== Escherichia coli yfcH, Epimerase family protein YfcH [P77775] ==

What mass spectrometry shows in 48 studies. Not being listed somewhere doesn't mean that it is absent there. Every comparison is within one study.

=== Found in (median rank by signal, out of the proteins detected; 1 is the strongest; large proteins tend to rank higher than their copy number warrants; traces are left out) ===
biofilm  rank 740 of 2100 (2 studies, 500 to 980)
cultured cells (Escherichia coli with Escherichia phage hildybeyeler)  rank 1000 of 2400 (1 study)
cultured cells  rank 990 of 2000 (38 studies, middle half 850 to 1200)
cultured cells (Escherichia coli with Piromyces finnis)  rank 900 of 1600 (1 study)
cultured cells (Escherichia coli with Eggerthella lenta)  rank 890 of 1300 (1 study)
cultured cells (Escherichia coli with Escherichia virus T7)  rank 1700 of 2700 (1 study)

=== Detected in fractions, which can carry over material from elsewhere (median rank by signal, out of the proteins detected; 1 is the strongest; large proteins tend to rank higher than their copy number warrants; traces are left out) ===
cultured cells, membrane vesicles, gradient fraction 5  rank 390 of 2000 (1 study)
cultured cells, membranes  rank 360 of 1600 (2 studies, 220 to 500)
cultured cells, membrane vesicles, gradient fraction 4  rank 420 of 2000 (1 study)
cultured cells, membrane vesicles, gradient fraction 6  rank 420 of 2000 (1 study)
cultured cells, membrane vesicles, gradient fraction 3  rank 440 of 1600 (1 study)
cultured cells, membrane vesicles  rank 430 of 1500 (1 study)
cultured cells, membrane vesicles, gradient fraction 7  rank 490 of 2000 (1 study)
cultured cells, membrane vesicles, gradient fraction 11  rank 490 of 1900 (1 study)
cultured cells, membrane vesicles, gradient fraction 8  rank 520 of 2000 (1 study)

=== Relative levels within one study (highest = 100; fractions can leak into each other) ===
fractions of cultured cells: membrane vesicles, gradient fraction 4 100, membrane vesicles, gradient fraction 5 95, membrane vesicles, gradient fraction 6 79, membrane vesicles, gradient fraction 3 76, down to membrane vesicles, gradient fraction 2 53

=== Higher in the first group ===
uropathogenic Escherichia coli CFT073 cells grown in MOPS glucose minimal medium | fur deletion vs wild type, anaerobic growth | 1.7x (n=3)
soluble fraction of E. coli delta metC cells grown in minimal medium to stationary phase | Resc4 expression vs natural metC expression | 1.5x (n=3)

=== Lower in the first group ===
Escherichia coli W3110 Δrha cells carrying a rhamnose-inducible expression vector, grown in LB | periplasmic hGH production (Hbp signal peptide) vs empty vector | 2.2x (n=3)
Escherichia coli W3110 Δrha cells carrying a rhamnose-inducible expression vector, grown in LB | periplasmic hGH production (OmpA signal peptide) vs empty vector | 2x (n=3)
Escherichia coli K-12 cells growing in LB | 90 min outgrowth vs stationary phase (0 min) | 2.4x (n=2)
extraintestinal pathogenic Escherichia coli strain UTI89 grown in LB to mid-log phase | miaA deletion vs wild type | 1.9x (n=3)
Escherichia coli K-12 DH5α cells grown in M9LB medium | exponential phase vs lag phase | 1.4x (n=3)
Escherichia coli K-12 MG1655 cells grown in Gutnick minimal medium and nitrogen-starved for 24 h | hfq deletion vs wild type | 2.3x (n=3)
Escherichia coli ATCC 25922 grown to early stationary phase in Mueller-Hinton broth | nitroxoline-resistant mutant M10 vs wild type | 2x (n=4)
Escherichia coli ATCC 25922 cells grown in LB to early stationary phase | corramycin (0.125x MIC) vs DMSO | 1.5x (n=4)
Escherichia coli BW25113 cells grown in M9 minimal medium | glucose plus casamino acids vs glucose only, wild type | 1.7x (n=3)
Escherichia coli cells grown in M9 minimal medium | glucose plus casamino acids vs glucose only, strain LY177 | 2.3x (n=3)

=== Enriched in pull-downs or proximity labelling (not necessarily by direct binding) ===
photoaffinity probe streptavidin pull-downs from Escherichia coli K-12 lysate | phosphohistidine analog probe pull-down vs methyl control probe pull-down | 11x (n=3)